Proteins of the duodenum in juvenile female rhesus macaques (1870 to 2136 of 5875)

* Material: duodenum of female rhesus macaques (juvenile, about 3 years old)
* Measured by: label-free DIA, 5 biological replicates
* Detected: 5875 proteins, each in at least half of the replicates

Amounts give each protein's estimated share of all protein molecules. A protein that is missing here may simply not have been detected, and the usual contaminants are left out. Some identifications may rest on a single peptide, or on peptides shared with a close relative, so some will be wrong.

Id,Name,Share (ppm),Found in
ACAT2,Acetyl-CoA acetyltransferase 2,34,5/5
drb,MHC class II antigen,34,5/5
CFAP298,Cilia and flagella associated protein 298,34,5/5
SORBS3,Sorbin and SH3 domain containing 3,34,5/5
DCTN3,Dynactin subunit 3,34,5/5
F7DA23,,34,4/5
BIN1,Bridging integrator 1,34,5/5
F7D9J7,,34,5/5
H1-1,"H1.1 linker histone, cluster member",34,5/5
A0A1D5QKA9,,34,5/5
PPCS,Phosphopantothenate--cysteine ligase,34,5/5
ARF6,ADP-ribosylation factor 6,34,5/5
EML2,Echinoderm microtubule-associated protein-like 2 isoform 1,34,5/5
AMBP,Protein AMBP,34,5/5
A0A1D5RD58,,34,5/5
MRPL34,Large ribosomal subunit protein bL34m,34,4/5
F7HS46,,34,5/5
F6XLX1,,34,5/5
RAB8B,small monomeric GTPase,34,5/5
PPP1R8,Syntaxin-12,34,5/5
MRPL24,Large ribosomal subunit protein uL24m,33,5/5
F7HLH9,,33,5/5
MRPL53,Large ribosomal subunit protein mL53,33,5/5
A0A1D5RAI3,,33,5/5
EGK_15253,"Monofunctional C1-tetrahydrofolate synthase, mitochondrial",33,5/5
EGK_00378,Serine/arginine-rich splicing factor 10,33,5/5
F7HPF0,,33,5/5
LSM4,U6 snRNA-associated Sm-like protein LSm4,33,5/5
ECHDC1,Ethylmalonyl-CoA decarboxylase,33,5/5
MRPL13,Large ribosomal subunit protein uL13m,33,5/5
HSPB7,Heat shock protein beta-7,33,4/5
SIPA1L3,Signal induced proliferation associated 1 like 3,33,5/5
EGK_08523,"Medium-chain acyl-CoA ligase ACSF2, mitochondrial",33,5/5
H9H4Y2,Immunoglobulin heavy constant epsilon,33,5/5
ABCE1,ATP-binding cassette sub-family E member 1,33,5/5
PSMC4,26S proteasome regulatory subunit 6B,33,5/5
H1FX,Histone H1x,33,5/5
GNG10,Guanine nucleotide-binding protein subunit gamma,33,5/5
PHLDB2,Pleckstrin homology like domain family B member 2,33,5/5
SSPN,Sarcospan,33,5/5
A0A1D5Q150,,33,5/5
BACE2,Beta-secretase 2,33,5/5
HMGCL,"Hydroxymethylglutaryl-CoA lyase, mitochondrial",33,5/5
ALOX15,Arachidonate 15-lipoxygenase,33,5/5
CHCHD7,Coiled-coil-helix-coiled-coil-helix domain-containing protein 7,33,5/5
EGK_05904,Large ribosomal subunit protein bL21m,33,5/5
EGK_02625,Mitochondrial antiviral-signaling protein,33,5/5
A0A1D5R2Y1,,33,4/5
WIPF1,WAS/WASL interacting protein family member 1,33,5/5
EGK_13229,Brain-specific antigen PCP-4,32,4/5
LIPA,Lipase,32,5/5
A0A1D5RCC2,,32,5/5
F6U188,,32,5/5
RRS1,Ribosome biogenesis regulatory protein,32,4/5
CLINT1,Clathrin interactor 1,32,5/5
GTF2I,General transcription factor II-I,32,5/5
CYP4F11,Cytochrome P450 family 4 subfamily F member 11,32,5/5
CLEC3B,C-type lectin domain family 3 member B,32,5/5
CHP1,Calcineurin like EF-hand protein 1,32,5/5
INA,Vimentin,32,4/5
A0A1D5QA53,,32,5/5
COPE,Coatomer subunit epsilon,32,5/5
ALOX5AP,Arachidonate 5-lipoxygenase-activating protein,32,4/5
COX17,Cytochrome c oxidase copper chaperone,32,5/5
A0A1D5Q0D8,,32,5/5
F7HTW8,,32,5/5
TMX1,Thioredoxin-related transmembrane protein 1,32,5/5
PTPN6,Tyrosine-protein phosphatase non-receptor type,32,5/5
CTNNBL1,Beta-catenin-like protein 1,32,4/5
DPM3,Dolichol-phosphate mannosyltransferase subunit 3,32,5/5
ADISSP,Adipose-secreted signaling protein,32,5/5
A0A1D5QF29,,32,5/5
CHID1,Chitinase domain-containing protein 1,32,5/5
QPRT,Nicotinate-nucleotide pyrophosphorylase [carboxylating],32,5/5
GUSB,Beta-glucuronidase,32,5/5
NMRAL1,NmrA-like family domain-containing protein 1,32,5/5
HEBP2,Heme-binding protein 2,32,5/5
OSGEP,N(6)-L-threonylcarbamoyladenine synthase,32,5/5
EGK_01349,Tropomyosin alpha-3 chain,32,5/5
F6TZC2,,32,5/5
MACROD1,MACRO domain-containing protein 1,32,5/5
A0A0H4LVA9,Immunglobulin light chain variable region,32,5/5
CD2BP2,CD2 cytoplasmic tail binding protein 2,32,5/5
ANK3,Ankyrin 3,32,5/5
EGK_17651,Pyruvate kinase,32,5/5
GET3,"Guided entry of tail-anchored proteins factor 3, ATPase",32,5/5
HGS,Hepatocyte growth factor-regulated tyrosine kinase substrate,32,5/5
A0A1D5RDD4,,32,5/5
MPDU1,Mannose-P-dolichol utilization defect 1 protein,32,5/5
A0A1D5QV07,,32,5/5
EGK_01256,26S proteasome non-ATPase regulatory subunit 4,32,5/5
F6W8L6,,32,5/5
COASY,Bifunctional coenzyme A synthase,32,5/5
SEPTIN11,Septin,31,5/5
A0A1D5QBF8,,31,5/5
ACOT13,Acyl-coenzyme A thioesterase 13,31,5/5
A0A1D5QFQ1,,31,5/5
ERO1A,ERO1-like protein alpha,31,5/5
EGK_12449,"DnaJ homolog subfamily A member 3, mitochondrial",31,5/5
ABI1,Abl interactor 1,31,5/5
EGK_05526,Saposin B-type domain-containing protein,31,3/5
A0A1D5R6H8,,31,5/5
FHL2,Four and a half LIM domains 2,31,5/5
A0A1D5Q4K0,,31,5/5
MRRF,"Ribosome-recycling factor, mitochondrial",31,5/5
EGK_13943,Peroxisomal ATPase PEX1,31,4/5
AP3B1,AP-3 complex subunit beta,31,5/5
BOLA1,BolA-like protein 1,31,5/5
SACM1L,Phosphatidylinositol-3-phosphatase SAC1,31,5/5
CRKL,Crk-like protein,31,5/5
RBM23,RNA binding motif protein 23,31,5/5
A0A1D5Q4Y0,,31,5/5
NAE1,NEDD8-activating enzyme E1 regulatory subunit,31,5/5
PAFAH1B3,Platelet-activating factor acetylhydrolase IB subunit alpha1,31,5/5
EPS8,Epidermal growth factor receptor kinase substrate 8,31,5/5
A0A1D5R999,,31,5/5
EGK_08755,Cytochrome c oxidase assembly factor 3,31,5/5
SSBP1,"Single-stranded DNA-binding protein, mitochondrial",31,5/5
MEP1B,Meprin A subunit,31,5/5
HSD11B2,11-beta-hydroxysteroid dehydrogenase type 2,31,5/5
SH3GLB1,Endophilin-B1,31,5/5
THOP1,Thimet oligopeptidase,31,5/5
LOC706971,Caspase-1,31,5/5
SSH3,protein-serine/threonine phosphatase,31,5/5
LXN,Latexin,31,5/5
A0A1D5QRK1,,31,5/5
ACOT7,palmitoyl-CoA hydrolase,31,5/5
PFN3,Profilin,31,5/5
DENR,Density-regulated protein,31,5/5
IDE,Insulin-degrading enzyme,31,5/5
DKC1,H/ACA ribonucleoprotein complex subunit DKC1,31,5/5
RAB3D,Ras-related protein Rab-3,31,5/5
A0A1D5Q0P9,,31,5/5
G3BP1,Ras GTPase-activating protein-binding protein 1,31,5/5
EIF3M,Eukaryotic translation initiation factor 3 subunit M,31,5/5
TPD52L2,TPD52 like 2,31,5/5
A0A1D5RB04,,31,5/5
A0A1D5R6T2,,31,5/5
CRIP2,Cysteine-rich protein 2,31,5/5
SART3,"Spliceosome associated factor 3, U4/U6 recycling protein",31,5/5
SCPEP1,Carboxypeptidase,31,5/5
PPP2R2A,Serine/threonine-protein phosphatase 2A 55 kDa regulatory subunit B,30,5/5
TREH,Trehalase,30,5/5
NUP93,Nuclear pore complex protein Nup93,30,5/5
PON2,Paraoxonase,30,5/5
RALB,small monomeric GTPase,30,5/5
FLII,Protein flightless-1 homolog,30,5/5
PTBP2,Polypyrimidine tract-binding protein 2,30,5/5
PSIP1,PC4 and SFRS1-interacting protein,30,5/5
BCLAF1,BCL2 associated transcription factor 1,30,5/5
SNX27,Sorting nexin-27,30,5/5
PLAA,Phospholipase A-2-activating protein,30,5/5
S100G,Protein S100,30,5/5
PEA15,Astrocytic phosphoprotein PEA-15,30,5/5
drb1,MHC class II antigen,30,5/5
ATP6V1E1,ATPase H+ transporting V1 subunit E1,30,5/5
A0A1D5RD96,,30,5/5
F6RW81,,30,5/5
OAS1,2'-5' oligoadenylate synthase,30,5/5
COPS8,COP9 signalosome complex subunit 8,30,5/5
TARDBP,TAR DNA-binding protein 43,30,5/5
ISYNA1,Inositol-3-phosphate synthase 1,30,5/5
CLTCL1,Clathrin heavy chain,30,4/5
A0A1D5QTK4,,30,5/5
CHGB,Secretogranin-1,30,5/5
AHNAK2,Protein AHNAK2,30,5/5
MRPS14,"28S ribosomal protein S14, mitochondrial",30,5/5
A0A0H4LHJ3,Immunglobulin light chain variable region,30,4/5
FAM98A,Family with sequence similarity 98 member A,30,5/5
SBDS,Ribosome maturation protein SBDS,30,5/5
A0A0H4LDP9,Immunglobulin light chain variable region,30,5/5
CP,Ceruloplasmin,30,5/5
ARHGAP18,Rho GTPase-activating protein 18,30,5/5
PAK2,non-specific serine/threonine protein kinase,30,5/5
CAV2,Caveolin,30,4/5
HEXA,Beta-hexosaminidase,30,5/5
COX3,Cytochrome c oxidase subunit 3,30,4/5
U2SURP,U2 snRNP-associated SURP motif-containing protein,30,5/5
PTPN11,Tyrosine-protein phosphatase non-receptor type,30,5/5
F7CR07,,30,5/5
PAIP1,Polyadenylate-binding protein-interacting protein 1,30,5/5
MICALL1,MICAL-like protein 1,30,5/5
PTBP3,Polypyrimidine tract-binding protein 3,30,5/5
LOC106996453,Aldo-keto reductase family 1 member B10,30,5/5
A0A1D5R394,Large ribosomal subunit protein bL27m,30,5/5
EGK_00589,Ras-related GTP-binding protein,30,4/5
DCTN1,Dynactin subunit 1,30,5/5
ECI2,Delta(3)-Delta(2)-enoyl-CoA isomerase,29,5/5
A0A1D5QWP0,,29,5/5
LARS,"Leucine--tRNA ligase, cytoplasmic",29,5/5
SCRN2,Secernin-2,29,5/5
UCHL5,ubiquitinyl hydrolase 1,29,5/5
F6W8T6,,29,5/5
ABHD16A,Phosphatidylserine lipase ABHD16A,29,5/5
NEK7,NEK6-subfamily protein kinase,29,5/5
UBE2Z,Ubiquitin-conjugating enzyme E2 Z,29,5/5
GCLC,Glutamate--cysteine ligase,29,5/5
CIAPIN1,Anamorsin,29,5/5
EGK_12823,Ubiquinone biosynthesis protein,29,5/5
GALK2,N-acetylgalactosamine kinase,29,5/5
A0A1D5Q5D5,,29,5/5
SLC2A2,"Solute carrier family 2, facilitated glucose transporter member 2",29,5/5
NIBAN1,Niban apoptosis regulator 1,29,5/5
CPT2,"Carnitine O-palmitoyltransferase 2, mitochondrial",29,5/5
TMEM126A,Transmembrane protein 126A,29,5/5
F6XD71,,29,5/5
NAPG,Gamma-soluble NSF attachment protein,29,5/5
A0A1D5QXF3,,29,5/5
NDUFAF3,NADH dehydrogenase [ubiquinone] 1 alpha subcomplex assembly factor 3,29,5/5
OVGP1,Methylosome protein WDR77,29,5/5
A0A1D5RAV0,,29,5/5
PRPS2,Ribose-phosphate pyrophosphokinase 2,29,5/5
COQ3,"Ubiquinone biosynthesis O-methyltransferase, mitochondrial",29,5/5
WASF2,Wiskott-Aldrich syndrome protein family member,29,5/5
GNAI3,G protein subunit alpha i3,29,5/5
EGK_14775,(3R)-3-hydroxyacyl-CoA dehydrogenase,29,5/5
EGK_09503,Proteasome assembly chaperone 2,29,5/5
HIBCH,3-hydroxyisobutyryl-CoA hydrolase,29,5/5
LPP,LIM domain containing preferred translocation partner in lipoma,29,5/5
NMT1,Glycylpeptide N-tetradecanoyltransferase,29,5/5
MTMR6,Myotubularin related protein 6,29,5/5
A0A1D5Q284,,29,5/5
MRPL38,Large ribosomal subunit protein mL38,29,5/5
CUL7,Large ribosomal subunit protein uL2m,28,5/5
TMOD1,Tropomodulin-1,28,5/5
NAA15,"N-alpha-acetyltransferase 15, NatA auxiliary subunit",28,5/5
IDO2,"Indoleamine 2,3-dioxygenase 2",28,5/5
PMPCA,Mitochondrial-processing peptidase subunit alpha,28,5/5
ZADH2,15-oxoprostaglandin 13-reductase,28,5/5
SNX9,Sorting nexin,28,5/5
SASH1,SAM and SH3 domain-containing protein 1,28,4/5
A0A1D5QKQ0,,28,5/5
VWA5A,von Willebrand factor A domain-containing protein 5A,28,5/5
RAA1,Angiogenin,28,5/5
LRBA,Lipopolysaccharide-responsive and beige-like anchor protein,28,5/5
A0A1D5Q0P6,,28,5/5
HSPE1,"10 kDa heat shock protein, mitochondrial",28,4/5
GPHN,Gephyrin,28,5/5
NCSTN,Nicastrin,28,5/5
ACTL6A,Actin-like protein 6A,28,5/5
A0A1D5QJJ6,,28,5/5
TTBK2,Tau tubulin kinase 2,28,4/5
GIMAP4,"GTPase, IMAP family member 4",28,5/5
MECP2,Methyl-CpG-binding protein 2,28,5/5
F7ASE5,,28,5/5
PFDN5,Prefoldin subunit 5,28,5/5
SNAP23,Synaptosomal-associated protein,28,5/5
RNF126,E3 ubiquitin-protein ligase RNF126,28,5/5
DDX39A,RNA helicase,28,5/5
ACE,Angiotensin-converting enzyme,28,5/5
EIF5B,Eukaryotic translation initiation factor 5B,28,5/5
PPP5C,Serine/threonine-protein phosphatase,28,5/5
NUDT2,Bis(5'-nucleosyl)-tetraphosphatase [asymmetrical],28,5/5
RMND1,Required for meiotic nuclear division 1 homolog,28,5/5
MAMU-DPA,MHC class II antigen,28,5/5
YIPF5,Protein YIPF,28,4/5
HTRA2,"Serine protease HTRA2, mitochondrial",28,5/5
A0A1D5RAS0,,28,5/5
COQ6,"Ubiquinone biosynthesis monooxygenase COQ6, mitochondrial",28,5/5
GSTZ1,maleylacetoacetate isomerase,28,5/5
PNPT1,"Polyribonucleotide nucleotidyltransferase 1, mitochondrial",28,5/5
F7EEB8,,28,5/5
VPS24,Charged multivesicular body protein 3 isoform 1,28,5/5
EGK_10413,Peptidyl-prolyl cis-trans isomerase,28,5/5
CDH13,Cadherin-13,27,5/5
HCFC1,Host cell factor 1,27,5/5
A0A1D5R7B1,,27,5/5